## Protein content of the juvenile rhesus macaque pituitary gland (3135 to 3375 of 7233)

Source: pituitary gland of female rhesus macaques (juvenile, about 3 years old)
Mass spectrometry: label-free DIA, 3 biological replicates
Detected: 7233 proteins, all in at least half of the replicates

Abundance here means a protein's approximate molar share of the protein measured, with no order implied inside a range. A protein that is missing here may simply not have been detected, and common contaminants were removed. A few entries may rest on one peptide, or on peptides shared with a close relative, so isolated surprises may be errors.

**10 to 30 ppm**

| id | name |
| --- | --- |
| A0A0B4J1D0 |  |
| A0A0H4LFN4 | Immunglobulin light chain variable region |
| A0A0H4LVA9 | Immunglobulin light chain variable region |
| A0A1D5Q1C8 |  |
| A0A1D5Q2V4 |  |
| A0A1D5Q3P3 |  |
| A0A1D5Q460 |  |
| A0A1D5Q477 |  |
| A0A1D5Q7P0 |  |
| A0A1D5Q845 |  |
| A0A1D5QA91 |  |
| A0A1D5QAW8 |  |
| A0A1D5QBM6 |  |
| A0A1D5QBY4 |  |
| A0A1D5QIY5 |  |
| A0A1D5QK71 |  |
| A0A1D5QLK0 |  |
| A0A1D5QUX5 |  |
| A0A1D5QVT3 |  |
| A0A1D5QY71 |  |
| A0A1D5R3Y3 |  |
| A0A1D5R9F9 |  |
| A0A1D5RAI3 |  |
| A0A1D5RAT4 |  |
| A0A1D5RGR6 |  |
| A0A1D5RJC5 |  |
| A8CZ27 | Coagulation factor IX |
| ABHD12 | Lysophosphatidylserine lipase ABHD12 |
| ABRAXAS2 | Abraxas 2, BRISC complex subunit |
| ACP6 | Lysophosphatidic acid phosphatase type 6 |
| ACTL6B | Actin-like protein 6B |
| ADCY3 | Adenylate cyclase type 3 |
| AFDN | Afadin |
| AHCTF1 | AT-hook containing transcription factor 1 |
| ALDH3B1 | Aldehyde dehydrogenase |
| ALG13 | UDP-N-acetylglucosamine transferase subunit ALG13 |
| APOB | Apolipoprotein B-100 |
| AQR | RNA helicase aquarius |
| ARFGAP2 | ADP-ribosylation factor GTPase-activating protein 2 |
| ARFGEF2 | ADP ribosylation factor guanine nucleotide exchange factor 2 |
| ARMC9 | LisH domain-containing protein ARMC9 |
| ATG3 | Ubiquitin-like-conjugating enzyme ATG3 |
| ATP13A1 | Endoplasmic reticulum transmembrane helix translocase |
| ATP2C1 | Calcium-transporting ATPase |
| AVEN | Apoptosis and caspase activation inhibitor |
| BAG5 | BAG family molecular chaperone regulator 5 |
| BCAS2 | Pre-mRNA-splicing factor SPF27 |
| BCL2L13 | BCL2 like 13 |
| BOLA1 | BolA-like protein 1 |
| BSCL2 | Seipin |
| BTF3 | Transcription factor BTF3 |
| C16H17orf49 | BPTF-associated chromatin complex component 1 |
| C8B | Complement component C8 beta chain |
| CAMK2G | calcium/calmodulin-dependent protein kinase |
| CCDC92 | Coiled-coil domain containing 92 |
| CLEC3B | C-type lectin domain family 3 member B |
| COG5 | Conserved oligomeric Golgi complex subunit 5 |
| CPT2 | Carnitine O-palmitoyltransferase 2, mitochondrial |
| CRYZ | Quinone oxidoreductase |
| CSRP2 | Cysteine and glycine-rich protein 2 |
| DCAF8 | Peroxisomal biogenesis factor 19 |
| DCLK1 | Serine/threonine-protein kinase DCLK1 |
| DCUN1D1 | DCN1-like protein |
| DECR2 | Nucleoside diphosphate kinase, mitochondrial |
| DGKI | Diacylglycerol kinase |
| DLG5 | Disks large homolog 5 |
| ECHDC1 | Ethylmalonyl-CoA decarboxylase |
| EEF1AKMT1 | EEF1A lysine methyltransferase 1 |
| EGK_00589 | Ras-related GTP-binding protein |
| EGK_00637 | Phosphopantothenate--cysteine ligase |
| EGK_01003 | Glycogen debranching enzyme |
| EGK_03165 | Tetratricopeptide repeat protein 38 |
| EGK_05987 | U4/U6.U5 tri-snRNP-associated 110 kDa protein |
| EGK_06790 | DUF1907 domain-containing protein |
| EGK_07132 | 39S ribosomal protein L41, mitochondrial |
| EGK_07272 | Laminin subunit gamma-3 |
| EGK_10696 | IRG-type G domain-containing protein |
| EGK_10759 | Vasodilator-stimulated phosphoprotein |
| EGK_11346 | Golgin B1 |
| EGK_11745 | Anoctamin |
| EGK_13950 | ELK domain-containing protein |
| EGK_15361 | Laminin subunit alpha-2 |
| EGK_15610 | Adhesion G protein-coupled receptor A3 |
| EGK_16174 | Pleiotropic regulator 1 |
| EGK_17680 | Secretory carrier-associated membrane protein |
| EGK_19168 | Sperm-associated antigen 1 |
| EGK_19372 | Cleavage and polyadenylation specificity factor subunit 1 |
| EGK_20532 | Protein FAM120C |
| EGK_21327 | Ig-like domain-containing protein |
| ELAC2 | Zinc phosphodiesterase ELAC protein 2 |
| EMC8 | ER membrane protein complex subunit 8 |
| ENAH | Protein enabled homolog |
| ERC1 | ELKS/RAB6-interacting/CAST family member 1 |
| ERV3-1 | HERV-R_7q21.2 provirus ancestral Env polyprotein |
| EXOC4 | Exocyst complex component Sec8 |
| EXTL2 | Exostosin-like 2 |
| F6PU89 |  |
| F6REZ4 |  |
| F6S3T8 |  |
| F6S5A2 |  |
| F6SEH5 |  |
| F6T381 |  |
| F6T624 |  |
| F6YNU9 |  |
| F6YUM0 |  |
| F7C2N6 |  |
| F7CVX8 |  |
| F7G2M7 |  |
| F7GN91 |  |
| F7GVL8 |  |
| F7GXY5 |  |
| F7H4L0 |  |
| F7HKB4 |  |
| F7HKR1 |  |
| F7HQL2 |  |
| FAF1 | Fas associated factor 1 |
| FAM21A | WASH complex subunit FAM21A |
| FBXL15 | F-box/LRR-repeat protein 15 |
| G7MIC8 |  |
| G7MLU9 |  |
| G7MXQ7 |  |
| GALT | Galactose-1-phosphate uridylyltransferase |
| GAPVD1 | GTPase-activating protein and VPS9 domain-containing protein 1 |
| GATM | Glycine amidinotransferase |
| GCDH | Glutaryl-CoA dehydrogenase, mitochondrial |
| GCLC | Glutamate--cysteine ligase |
| GLUL | Glutamine synthetase |
| GMPR | GMP reductase |
| GNB3 | G protein subunit beta 3 |
| GOLGA4 | Golgin subfamily A member 4 isoform 1 |
| GOLPH3L | Golgi phosphoprotein 3-like |
| GRK2 | G protein-coupled receptor kinase |
| GTPBP1 | GTP-binding protein 1 |
| H9FSK7 |  |
| H9FWY4 |  |
| HACE1 | E3 ubiquitin-protein ligase HACE1 |
| HDAC2 | Histone deacetylase 2 |
| HDHD5 | Haloacid dehalogenase-like hydrolase domain-containing 5 |
| HOOK3 | Protein Hook homolog 3 |
| HRAS | small monomeric GTPase |
| I2CWT6 |  |
| INPP5F | Inositol polyphosphate-5-phosphatase F |
| IRF3 | Interferon regulatory factor 3 |
| ISG15 | Ubiquitin-like protein ISG15 |
| ITIH1 | Inter-alpha-trypsin inhibitor heavy chain H1 |
| JAM3 | Junctional adhesion molecule C |
| KCNJ5 | G protein-activated inward rectifier potassium channel 4 |
| KIF3A | Kinesin-like protein |
| KIFBP | KIF-binding protein |
| LEMD3 | Inner nuclear membrane protein Man1 |
| LOC702827 | Gamma-aminobutyric acid receptor-associated protein |
| LYSMD2 | LysM and putative peptidoglycan-binding domain-containing protein 2 |
| MAN2C1 | Alpha-mannosidase 2C1 |
| MGAT1 | Alpha-1,3-mannosyl-glycoprotein 2-beta-N-acetylglucosaminyltransferase |
| MGP | Matrix Gla protein |
| MPI | Mannose-6-phosphate isomerase |
| MRPL53 | Large ribosomal subunit protein mL53 |
| MRPS24 | Upregulator of cell proliferation |
| MSH3 | DNA mismatch repair protein MSH3 |
| MVD | Diphosphomevalonate decarboxylase |
| NEMF | Ribosome quality control complex subunit NEMF |
| NEU1 | Sialidase-1 |
| NOVA1 | NOVA alternative splicing regulator 1 |
| NT5C | 5'(3')-deoxyribonucleotidase, cytosolic type |
| NT5DC1 | 5'-nucleotidase domain-containing protein 1 |
| NT5DC3 | 5'-nucleotidase domain containing 3 |
| OGDHL | 2-oxoglutarate dehydrogenase-like, mitochondrial |
| PALS2 | MAGUK p55 subfamily member 6 |
| PCBP3 | Poly(rC) binding protein 3 |
| PCYT1A | choline-phosphate cytidylyltransferase |
| PELO | Protein pelota homolog |
| PELP1 | Proline, glutamate and leucine rich protein 1 |
| PFKFB2 | 6-phosphofructo-2-kinase/fructose-2,6-bisphosphatase 2 |
| PHYHIPL | Phytanoyl-CoA 2-hydroxylase interacting protein like |
| PI4K2A | Phosphatidylinositol 4-kinase type 2 |
| PIP4K2B | 1-phosphatidylinositol-5-phosphate 4-kinase |
| PKP4 | Plakophilin 4 |
| PMPCA | Mitochondrial-processing peptidase subunit alpha |
| PMPCB | Mitochondrial-processing peptidase subunit beta |
| PNKP | Bifunctional polynucleotide phosphatase/kinase |
| POLR2H | DNA-directed RNA polymerases I, II, and III subunit RPABC3 |
| PPP1R8 | Nuclear inhibitor of protein phosphatase 1 |
| PPP2R2D | Serine/threonine-protein phosphatase 2A 55 kDa regulatory subunit B |
| PPP2R5E | Serine/threonine-protein phosphatase 2A 56 kDa regulatory subunit |
| PRKACA | cAMP-dependent protein kinase catalytic subunit alpha |
| PSMG3 | Proteasome assembly chaperone 3 |
| Q4FZ96 | Reticulon |
| QTRT1 | Queuine tRNA-ribosyltransferase catalytic subunit 1 |
| RAB39B | RAB39B, member RAS onco family |
| RAB3GAP1 | Rab3 GTPase-activating protein catalytic subunit |
| RALGAPB | Ral GTPase-activating protein subunit beta |
| RAP1GAP2 | RAP1 GTPase activating protein 2 |
| RAPGEF1 | CRK SH3-binding GNRP |
| RBFOX2 | RNA binding protein fox-1 homolog 2 |
| RBKS | Ribokinase |
| RBM10 | RNA binding motif protein 10 |
| RFC2 | Replication factor C subunit 2 |
| RHOT2 | Mitochondrial Rho GTPase |
| RLBP1 | Retinaldehyde-binding protein 1 |
| ROCK2 | Rho-associated protein kinase |
| RRAS2 | RAS related 2 |
| SAFB2 | Scaffold attachment factor B2 |
| SCFD2 | Sec1 family domain containing 2 |
| SEMA3E | Semaphorin-3E isoform 1 |
| SEPTIN3 | Neuronal-specific septin-3 |
| SF3B4 | Splicing factor 3B subunit 4 |
| SGCE | Epsilon-sarcoglycan |
| SMARCB1 | SWI/SNF-related matrix-associated actin-dependent regulator of chromatin subfamily B member 1 |
| SMYD3 | Histone-lysine N-methyltransferase SMYD3 |
| SPARCL1 | SPARC-like protein 1 |
| SPATA2L | Spermatogenesis-associated protein 2-like protein |
| STAG1 | Cohesin subunit SA |
| STARD9 | StAR-related lipid transfer protein 9 |
| STAT2 | Signal transducer and activator of transcription |
| STAT3 | Signal transducer and activator of transcription |
| STRADA | STE20-related kinase adapter protein alpha |
| STRN3 | Striatin-3 |
| SYT7 | Synaptotagmin-7 |
| SYTL1 | Synaptotagmin-like protein 1 |
| TBCD | Tubulin-specific chaperone D |
| TBL1X | Transducin beta like 1 X-linked |
| TIMP4 | Metalloproteinase inhibitor 4 |
| TMEM192 | Transmembrane protein 192 |
| TMEM97 | Transmembrane protein 97 |
| TNRC18 | Trinucleotide repeat containing 18 |
| TOMM22 | Mitochondrial import receptor subunit TOM22 homolog |
| TRIP11 | Thyroid receptor-interacting protein 11 |
| TSFM | Elongation factor Ts, mitochondrial |
| TXLNA | Alpha-taxilin |
| U2SURP | U2 snRNP-associated SURP motif-containing protein |
| UBE3A | Ubiquitin-protein ligase E3A |
| UBXN7 | UBX domain-containing protein 7 |
| UCK1 | Uridine-cytidine kinase |
| UTRN | Utrophin |
| UXS1 | UDP-glucuronic acid decarboxylase 1 |
| VPS52 | Vacuolar protein sorting-associated protein 52 homolog |
| VPS53 | Vacuolar protein sorting-associated protein 53 homolog |
| WBP11 | WW domain-binding protein 11 |
| WLS | Wnt ligand secretion mediator |
| ZNF326 | DBIRD complex subunit ZNF326 |
| ZNF483 | Zinc finger protein 483 |